Proteome of human IMR-32 neuroblastoma cells after stable PHLDA1 knockdown compared with control shRNA

PHLDA1 (pleckstrin homology-like domain family A member 1) is strongly induced in IMR-32 neuroblastoma cells treated with antibodies against the GD2 ganglioside. To study its role, IMR-32 cells were stably transduced with a lentiviral shRNA against PHLDA1 or with a non-targeting control shRNA. Both lines were grown in the same medium for 48 hours before whole-cell lysates were compared by label-free mass spectrometry. The silenced cells were reported to take on a differentiation-like morphology.

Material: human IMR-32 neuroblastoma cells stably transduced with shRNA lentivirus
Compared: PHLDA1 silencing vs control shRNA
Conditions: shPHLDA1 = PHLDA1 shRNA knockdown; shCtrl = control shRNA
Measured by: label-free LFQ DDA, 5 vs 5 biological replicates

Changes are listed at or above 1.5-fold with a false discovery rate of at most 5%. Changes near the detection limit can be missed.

Of 3091 proteins tested, 157 were higher and 100 lower in “shPHLDA1” than in “shCtrl”.

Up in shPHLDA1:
CNTN1, Contactin-1 [58×, 5/5 agree]
SCG2, Secretogranin-2 [21×, 5/5 agree]
SCG3, Secretogranin-3 [9.9×, 5/5 agree]
VGF, Neurosecretory protein VGF [8.9×, 5/5 agree]
PPP1R12C, Protein phosphatase 1 regulatory subunit 12C [8.9×, 2/2 agree]
EPB41L3, Erythrocyte membrane protein band 4.1 like 3 [6.6×, 5/5 agree]
NUP210, Nuclear pore membrane glycoprotein 210 [5.8×, 5/5 agree]
GAL, Galanin peptides [5.6×, 5/5 agree]
SYTL4, Synaptotagmin-like protein 4 [4.9×, 5/5 agree]
NRP1, Neuropilin-1 [4.3×, 5/5 agree]
HSPA12A, Heat shock 70 kDa protein 12A [4.1×, 5/5 agree]
EGFR, Epidermal growth factor receptor [3.9×, 5/5 agree]
EEF1A2, Elongation factor 1-alpha 2 [3.6×, 5/5 agree]
NEFM, Neurofilament medium polypeptide [3.3×, 5/5 agree]
THY1, Thy-1 membrane glycoprotein [2.9×, 5/5 agree]
DNAJA3, DnaJ homolog subfamily A member 3, mitochondrial [2.8×, 3/3 agree]
ALK, ALK tyrosine kinase receptor [2.8×, 5/5 agree]
DCXR, L-xylulose reductase [2.7×, 5/5 agree]
HSPB1, Heat shock protein beta-1 [2.6×, 5/5 agree]
RAB3A, Ras-related protein Rab-3A [2.6×, 5/5 agree]
COX17, Cytochrome c oxidase copper chaperone [2.5×, 5/5 agree]
OAT, Ornithine aminotransferase, mitochondrial [2.5×, 5/5 agree]
CNTFR, Ciliary neurotrophic factor receptor subunit alpha [2.5×, 5/5 agree]
GAP43, Neuromodulin [2.4×, 5/5 agree]
GPD2, Glycerol-3-phosphate dehydrogenase, mitochondrial [2.4×, 5/5 agree]
VAMP7, Vesicle-associated membrane protein 7 [2.4×, 3/3 agree]
FECH, Ferrochelatase, mitochondrial [2.4×, 5/5 agree]
MAPT, Microtubule-associated protein tau [2.3×, 5/5 agree]
GNAQ, Guanine nucleotide-binding protein G(q) subunit alpha [2.2×, 5/5 agree]
GATC, Glutamyl-tRNA(Gln) amidotransferase subunit C, mitochondrial [2.2×, 5/5 agree]
DNM1, Dynamin-1 [2.2×, 5/5 agree]
ATP2B1, Plasma membrane calcium-transporting ATPase 1 [2.2×, 5/5 agree]
MPP2 [2.2×, 5/5 agree]
ACADM, Medium-chain specific acyl-CoA dehydrogenase, mitochondrial [2.2×, 5/5 agree]
L1CAM, Neural cell adhesion molecule L1 [2.1×, 5/5 agree]
SLC25A1, Tricarboxylate transport protein, mitochondrial [2.1×, 5/5 agree]
CACNA2D1, Voltage-dependent calcium channel subunit alpha-2/delta-1 [2.1×, 5/5 agree]
GPT2, Alanine aminotransferase 2 [2.1×, 4/4 agree]
PLD3, 5'-3' exonuclease PLD3 [2.1×, 5/5 agree]
SDHB, Succinate dehydrogenase [ubiquinone] iron-sulfur subunit, mitochondrial [2×, 5/5 agree]
PRPH, Peripherin [2×, 5/5 agree]
RHOB, Rho-related GTP-binding protein RhoB [2×, 5/5 agree]
SLC25A13, Electrogenic aspartate/glutamate antiporter SLC25A13, mitochondrial [2×, 5/5 agree]
SNX18, Sorting nexin-18 [2×, 5/5 agree]
MCAM, Cell surface glycoprotein MUC18 [2×, 5/5 agree]
ETFB, Electron transfer flavoprotein subunit beta [2×, 5/5 agree]
ME2, NAD-dependent malic enzyme, mitochondrial [2×, 5/5 agree]
LMNA, Prelamin-A/C [2×, 5/5 agree]
SNAP25, Synaptosomal-associated protein 25 [2×, 5/5 agree]
CISD2, CDGSH iron-sulfur domain-containing protein 2 [2×, 5/5 agree]
RTN1, Reticulon-1 [1.9×, 5/5 agree]
STXBP1, Syntaxin-binding protein 1 [1.9×, 5/5 agree]
ACO2, Aconitate hydratase, mitochondrial [1.9×, 5/5 agree]
GFM1, Elongation factor G, mitochondrial [1.9×, 5/5 agree]
SFXN3, Sideroflexin-3 [1.9×, 5/5 agree]
PYCR1, Pyrroline-5-carboxylate reductase 1, mitochondrial [1.9×, 5/5 agree]
DDAH1, N(G),N(G)-dimethylarginine dimethylaminohydrolase 1 [1.9×, 5/5 agree]
PYCR2, Pyrroline-5-carboxylate reductase 2 [1.9×, 5/5 agree]
RAB3C, Ras-related protein Rab-3C [1.9×, 5/5 agree]
ARL6IP5, PRA1 family protein 3 [1.9×, 5/5 agree]
ALDH1L2, Mitochondrial 10-formyltetrahydrofolate dehydrogenase [1.9×, 5/5 agree]
MACROD1, ADP-ribose glycohydrolase MACROD1 [1.9×, 5/5 agree]
ETFA, Electron transfer flavoprotein subunit alpha, mitochondrial [1.9×, 5/5 agree]
TBRG4, FAST kinase domain-containing protein 4 [1.9×, 5/5 agree]
TIMMDC1, Complex I assembly factor TIMMDC1, mitochondrial [1.9×, 5/5 agree]
ERO1A, ERO1-like protein alpha [1.9×, 5/5 agree]
CLPP, ATP-dependent Clp protease proteolytic subunit, mitochondrial [1.8×, 5/5 agree]
IGFBPL1, Insulin-like growth factor-binding protein-like 1 [1.8×, 5/5 agree]
REEP5, Receptor expression-enhancing protein 5 [1.8×, 5/5 agree]
ACAA2, 3-ketoacyl-CoA thiolase, mitochondrial [1.8×, 5/5 agree]
MYT1, Myelin transcription factor 1 [1.8×, 5/5 agree]
NDUFA4, Cytochrome c oxidase subunit NDUFA4 [1.8×, 4/4 agree]
OXCT1, Succinyl-CoA:3-ketoacid coenzyme A transferase 1, mitochondrial [1.8×, 5/5 agree]
SYT1, Synaptotagmin-1 [1.8×, 5/5 agree]
CELF3, CUGBP Elav-like family member 3 [1.8×, 5/5 agree]
GSTM3, Glutathione S-transferase Mu 3 [1.8×, 5/5 agree]
ACAT1, Acetyl-CoA acetyltransferase, mitochondrial [1.8×, 5/5 agree]
TIMM10, Mitochondrial import inner membrane translocase subunit Tim10 [1.8×, 3/3 agree]
ILVBL, 2-hydroxyacyl-CoA lyase 2 [1.8×, 5/5 agree]
IDH3B, Isocitrate dehydrogenase [NAD] subunit beta, mitochondrial [1.8×, 5/5 agree]
ATP5MF-PTCD1, Pentatricopeptide repeat-containing protein 1, mitochondrial [1.8×, 5/5 agree]
HAND2, Heart- and neural crest derivatives-expressed protein 2 [1.8×, 4/4 agree]
SEZ6L2, Seizure 6-like protein 2 [1.8×, 5/5 agree]
NCAM1, Neural cell adhesion molecule 1 [1.8×, 5/5 agree]
SYP, Synaptophysin [1.8×, 5/5 agree]
ACSL4, Long-chain-fatty-acid--CoA ligase 4 [1.7×, 5/5 agree]
HSD17B12, Very-long-chain 3-oxoacyl-CoA reductase [1.7×, 5/5 agree]
CTNNA2, Catenin alpha-2 [1.7×, 5/5 agree]
NUCB2, Nucleobindin-2 [1.7×, 5/5 agree]
CYP51A1, Lanosterol 14-alpha demethylase [1.7×, 5/5 agree]
PALS2, Protein PALS2 [1.7×, 5/5 agree]
LIN7A, Protein lin-7 homolog A [1.7×, 5/5 agree]
TMEM205, Transmembrane protein 205 [1.7×, 5/5 agree]
GALNT2, Polypeptide N-acetylgalactosaminyltransferase 2 [1.7×, 5/5 agree]
CISD1, CDGSH iron-sulfur domain-containing protein 1 [1.7×, 5/5 agree]
LMAN1, Protein ERGIC-53 [1.7×, 5/5 agree]
SLC1A5, Neutral amino acid transporter B(0) [1.7×, 5/5 agree]
GNG4, Guanine nucleotide-binding protein G(I)/G(S)/G(O) subunit gamma-4 [1.7×, 5/5 agree]
TMEM70, Transmembrane protein 70, mitochondrial [1.7×, 5/5 agree]
RAP1A, Ras-related protein Rap-1A [1.7×, 4/4 agree]
SUCLA2, Succinate--CoA ligase [ADP-forming] subunit beta, mitochondrial [1.7×, 5/5 agree]
HMOX2, Heme oxygenase 2 [1.7×, 5/5 agree]
VAT1, Synaptic vesicle membrane protein VAT-1 homolog [1.7×, 5/5 agree]
ZC3H13, Zinc finger CCCH domain-containing protein 13 [1.7×, 4/4 agree]
ALDH1L1, Cytosolic 10-formyltetrahydrofolate dehydrogenase [1.7×, 5/5 agree]
ATP5MK, ATP synthase F(0) complex subunit k, mitochondrial [1.7×, 5/5 agree]
ATP1A3, Sodium/potassium-transporting ATPase subunit alpha-3 [1.7×, 5/5 agree]
GNA13, Guanine nucleotide-binding protein subunit alpha-13 [1.7×, 5/5 agree]
PCYOX1L, Prenylcysteine oxidase 1-like [1.7×, 5/5 agree]
HADH, Hydroxyacyl-coenzyme A dehydrogenase, mitochondrial [1.7×, 5/5 agree]
SLC25A5, ADP/ATP translocase 2 [1.7×, 5/5 agree]
SDHA, Succinate dehydrogenase [ubiquinone] flavoprotein subunit, mitochondrial [1.6×, 5/5 agree]
NAXE, NAD(P)H-hydrate epimerase [1.6×, 5/5 agree]
CD81, CD81 antigen [1.6×, 5/5 agree]
SLC25A4, ADP/ATP translocase 1 [1.6×, 5/5 agree]
CMAS, N-acylneuraminate cytidylyltransferase [1.6×, 5/5 agree]
FAM162B, Protein FAM162B [1.6×, 5/5 agree]
TMX3, Protein disulfide-isomerase TMX3 [1.6×, 5/5 agree]
MRPL10, Large ribosomal subunit protein uL10m [1.6×, 5/5 agree]
GLS, Glutaminase kidney isoform, mitochondrial [1.6×, 5/5 agree]
TIMP2, Metalloproteinase inhibitor 2 [1.6×, 4/4 agree]
CADM1, Cell adhesion molecule 1 [1.6×, 5/5 agree]
SETD2, Histone-lysine N-methyltransferase SETD2 [1.6×, 3/3 agree]
TACO1, Translational activator of cytochrome c oxidase 1 [1.6×, 5/5 agree]
SCCPDH, Saccharopine dehydrogenase-like oxidoreductase [1.6×, 5/5 agree]
CBR1, Carbonyl reductase [NADPH] 1 [1.6×, 5/5 agree]
HINT2, Adenosine 5'-monophosphoramidase HINT2 [1.6×, 5/5 agree]
MT-CO2, Cytochrome c oxidase subunit 2 [1.6×, 5/5 agree]
HCCS, Holocytochrome c-type synthase [1.6×, 5/5 agree]
LIMA1, LIM domain and actin-binding protein 1 [1.6×, 5/5 agree]
TRAP1, Heat shock protein 75 kDa, mitochondrial [1.6×, 5/5 agree]
SUCLG1, Succinate--CoA ligase [ADP/GDP-forming] subunit alpha, mitochondrial [1.6×, 5/5 agree]
AK4, Adenylate kinase 4, mitochondrial [1.6×, 5/5 agree]
CYRIB, CYFIP-related Rac1 interactor B [1.6×, 5/5 agree]
PITRM1, Presequence protease, mitochondrial [1.6×, 5/5 agree]
B4DLN1, Mitochondrial dicarboxylate carrier [1.6×, 5/5 agree]
ISOC1, Isochorismatase domain-containing protein 1 [1.6×, 5/5 agree]
CYB5R3, NADH-cytochrome b5 reductase 3 [1.6×, 5/5 agree]
ACSL1, Long-chain-fatty-acid--CoA ligase 1 [1.6×, 5/5 agree]
ATP5ME, ATP synthase F(0) complex subunit e, mitochondrial [1.6×, 5/5 agree]
NDUFAF3, NADH dehydrogenase [ubiquinone] 1 alpha subcomplex assembly factor 3 [1.6×, 5/5 agree]
NSDHL, Sterol-4-alpha-carboxylate 3-dehydrogenase, decarboxylating [1.5×, 5/5 agree]
PDHA1, Pyruvate dehydrogenase E1 component subunit alpha, somatic form, mitochondrial [1.5×, 5/5 agree]
IDH3A, Isocitrate dehydrogenase [NAD] subunit alpha, mitochondrial [1.5×, 5/5 agree]
DHCR24, Delta(24)-sterol reductase [1.5×, 5/5 agree]
PGRMC1, Membrane-associated progesterone receptor component 1 [1.5×, 5/5 agree]
SLC3A2, Amino acid transporter heavy chain SLC3A2 [1.5×, 5/5 agree]
SLC25A6, ADP/ATP translocase 3 [1.5×, 5/5 agree]
CRIP2, Cysteine-rich protein 2 [1.5×, 5/5 agree]
PRXL2A, Peroxiredoxin-like 2A [1.5×, 5/5 agree]
ATP5PO, ATP synthase peripheral stalk subunit OSCP, mitochondrial [1.5×, 5/5 agree]
MOGS, Mannosyl-oligosaccharide glucosidase [1.5×, 5/5 agree]
GATD3, Glutamine amidotransferase-like class 1 domain-containing protein 3, mitochondrial [1.5×, 5/5 agree]
CPOX, Oxygen-dependent coproporphyrinogen-III oxidase, mitochondrial [1.5×, 5/5 agree]
RTN3, Reticulon-3 [1.5×, 5/5 agree]
ATP5F1C, ATP synthase F(1) complex subunit gamma, mitochondrial [1.5×, 5/5 agree]
CFL2, Cofilin-2 [1.5×, 5/5 agree]

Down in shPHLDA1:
DDAH2, Putative hydrolase DDAH2 [4.6×, 2/2 agree]
TMSB4X, Thymosin beta-4 [4.5×, 5/5 agree]
FAM98B, Protein FAM98B [4.4×, 4/4 agree]
IGF2R, Cation-independent mannose-6-phosphate receptor [4×, 5/5 agree]
CRABP1, Cellular retinoic acid-binding protein 1 [3.1×, 5/5 agree]
TMSB10, Thymosin beta-10 [2.6×, 5/5 agree]
MSI1, RNA-binding protein Musashi homolog 1 [2.5×, 5/5 agree]
QKI, KH domain-containing RNA-binding protein QKI [2.5×, 3/3 agree]
CLVS2, Clavesin-2 [2.3×, 5/5 agree]
PREP, Prolyl endopeptidase [2.3×, 5/5 agree]
CDK2, Cyclin-dependent kinase 2 [2.3×, 4/4 agree]
SCRN1, Secernin-1 [2.3×, 5/5 agree]
HDDC2, 5'-deoxynucleotidase HDDC2 [2.2×, 5/5 agree]
ANP32B, Acidic leucine-rich nuclear phosphoprotein 32 family member B [2.2×, 5/5 agree]
RPUSD2, Pseudouridylate synthase RPUSD2 [2.1×, 2/2 agree]
RRM2, Ribonucleoside-diphosphate reductase subunit M2 [2.1×, 5/5 agree]
ACP1, Low molecular weight phosphotyrosine protein phosphatase [2.1×, 5/5 agree]
HBS1L, HBS1-like protein [2.1×, 5/5 agree]
ASF1A, Histone chaperone ASF1A [2×, 4/4 agree]
DACH1, Dachshund homolog 1 [2×, 4/4 agree]
PSPH, Phosphoserine phosphatase [2×, 5/5 agree]
PCLAF, PCNA-associated factor [2×, 3/3 agree]
ANP32A, Acidic leucine-rich nuclear phosphoprotein 32 family member A [2×, 5/5 agree]
MAP1A, Microtubule-associated protein 1A [1.9×, 5/5 agree]
NFIB, Nuclear factor 1 B-type [1.9×, 5/5 agree]
FLNC, Filamin-C [1.9×, 5/5 agree]
SH3BGRL3, SH3 domain-binding glutamic acid-rich-like protein 3 [1.9×, 5/5 agree]
SRP9, Signal recognition particle 9 kDa protein [1.9×, 5/5 agree]
WDFY1, WD repeat and FYVE domain-containing protein 1 [1.9×, 4/4 agree]
TP53BP1, TP53-binding protein 1 [1.9×, 5/5 agree]
SEPHS1, Selenide, water dikinase 1 [1.9×, 5/5 agree]
UGDH, UDP-glucose 6-dehydrogenase [1.8×, 5/5 agree]
VARS1, Valine--tRNA ligase [1.8×, 5/5 agree]
ACAT2, Acetyl-CoA acetyltransferase, cytosolic [1.8×, 5/5 agree]
DPYSL3, Dihydropyrimidinase-related protein 3 [1.8×, 5/5 agree]
ANKFY1, Rabankyrin-5 [1.8×, 5/5 agree]
CYB5A, Cytochrome b5 [1.8×, 4/4 agree]
ASS1, Argininosuccinate synthase [1.8×, 5/5 agree]
RIOK1, Serine/threonine-protein kinase RIO1 [1.8×, 2/2 agree]
ARFGAP2, ADP-ribosylation factor GTPase-activating protein 2 [1.8×, 3/3 agree]
YWHAQ, 14-3-3 protein theta [1.8×, 5/5 agree]
AFDN, Afadin [1.8×, 5/5 agree]
TPM4, Tropomyosin alpha-4 chain [1.8×, 5/5 agree]
GLO1, Lactoylglutathione lyase [1.8×, 5/5 agree]
SRP14, Signal recognition particle 14 kDa protein [1.8×, 5/5 agree]
ANXA5, Annexin A5 [1.8×, 5/5 agree]
TFRC, Transferrin receptor protein 1 [1.7×, 5/5 agree]
PKM, Pyruvate kinase PKM [1.7×, 5/5 agree]
PPP1R7, Protein phosphatase 1 regulatory subunit 7 [1.7×, 5/5 agree]
CDKN2C, Cyclin-dependent kinase 4 inhibitor C [1.7×, 4/4 agree]
NPM3, Nucleoplasmin-3 [1.7×, 5/5 agree]
ADPGK, ADP-dependent glucokinase [1.7×, 5/5 agree]
ANKS1A, Ankyrin repeat and SAM domain-containing protein 1A [1.7×, 4/4 agree]
CNDP2, Cytosolic non-specific dipeptidase [1.7×, 5/5 agree]
PPP4R2, Serine/threonine-protein phosphatase 4 regulatory subunit 2 [1.7×, 5/5 agree]
VPS36, Vacuolar protein-sorting-associated protein 36 [1.7×, 4/4 agree]
EZR, Ezrin [1.7×, 5/5 agree]
ENAH, Protein enabled homolog [1.7×, 5/5 agree]
FKBP5, Peptidyl-prolyl cis-trans isomerase FKBP5 [1.7×, 5/5 agree]
LANCL1, Glutathione S-transferase LANCL1 [1.7×, 5/5 agree]
IGF2BP1, Insulin-like growth factor 2 mRNA-binding protein 1 [1.7×, 5/5 agree]
NUDT11/NUDT10, Diphosphoinositol polyphosphate phosphohydrolase 3-beta [1.7×, 4/4 agree]
SERPINH1, Serpin H1 [1.7×, 5/5 agree]
COPS7B, COP9 signalosome complex subunit 7b [1.7×, 5/5 agree]
MAP2K1, Dual specificity mitogen-activated protein kinase kinase 1 [1.7×, 3/3 agree]
CDK6, Cyclin-dependent kinase 6 [1.6×, 5/5 agree]
PPA1, Inorganic pyrophosphatase [1.6×, 5/5 agree]
KCTD12, BTB/POZ domain-containing protein KCTD12 [1.6×, 5/5 agree]
CRK, Adapter molecule crk [1.6×, 3/3 agree]
RTRAF, RNA transcription, translation and transport factor protein [1.6×, 5/5 agree]
ZMIZ1, Zinc finger MIZ domain-containing protein 1 [1.6×, 3/3 agree]
MARCKS, Myristoylated alanine-rich C-kinase substrate [1.6×, 5/5 agree]
CBFB, Core-binding factor subunit beta [1.6×, 4/4 agree]
AKAP12, A-kinase anchor protein 12 [1.6×, 5/5 agree]
BRD2, Bromodomain-containing protein 2 [1.6×, 5/5 agree]
DHX16, Pre-mRNA-splicing factor ATP-dependent RNA helicase DHX16 [1.6×, 5/5 agree]
WDR48, WD repeat-containing protein 48 [1.6×, 4/4 agree]
PTBP2, Polypyrimidine tract-binding protein 2 [1.6×, 5/5 agree]
ATIC, Bifunctional purine biosynthesis protein ATIC [1.6×, 5/5 agree]
ANP32E, Acidic leucine-rich nuclear phosphoprotein 32 family member E [1.6×, 5/5 agree]
PCMT1, Protein-L-isoaspartate(D-aspartate) O-methyltransferase [1.6×, 5/5 agree]
GCLC, Glutamate--cysteine ligase catalytic subunit [1.6×, 4/4 agree]
RMDN3, Regulator of microtubule dynamics protein 3 [1.6×, 3/3 agree]
LTA4H, Leukotriene A-4 hydrolase [1.6×, 5/5 agree]
JPT2, Jupiter microtubule associated homolog 2 [1.5×, 5/5 agree]
BRAP, BRCA1-associated protein [1.5×, 4/4 agree]
PEBP1, Phosphatidylethanolamine-binding protein 1 [1.5×, 5/5 agree]
NOVA2, RNA-binding protein Nova-2 [1.5×, 5/5 agree]
CXADR, Coxsackievirus and adenovirus receptor [1.5×, 5/5 agree]
PACSIN2, Protein kinase C and casein kinase substrate in neurons protein 2 [1.5×, 5/5 agree]
RCN2, Reticulocalbin-2 [1.5×, 5/5 agree]
SPIN1, Spindlin-1 [1.5×, 4/4 agree]
PRMT5, Protein arginine N-methyltransferase 5 [1.5×, 5/5 agree]
ABCF1, ATP-binding cassette sub-family F member 1 [1.5×, 5/5 agree]
LSM4, U6 snRNA-associated Sm-like protein LSm4 [1.5×, 5/5 agree]
CLIC1, Chloride intracellular channel protein 1 [1.5×, 5/5 agree]
EIF3J, Eukaryotic translation initiation factor 3 subunit J [1.5×, 5/5 agree]
METTL1, tRNA (guanine-N(7)-)-methyltransferase [1.5×, 3/3 agree]
PTK7, Inactive tyrosine-protein kinase 7 [1.5×, 5/5 agree]
SNX1, Sorting nexin-1 [1.5×, 5/5 agree]

Proteins raised after silencing include neurosecretory and neuronal proteins (secretogranins SCG2 and SCG3, VGF, galanin, GAP43, NEFM, contactin-1), EGFR, and mitochondrial enzymes such as ETFA, ETFB, IDH3B and TRAP1. Lowered proteins include proliferation-related CDK2, RRM2, PCLAF and ASF1A. PHLDA1 itself was not detected, and because stably silenced and control lines are propagated separately, some differences may reflect divergence between the lines rather than loss of PHLDA1.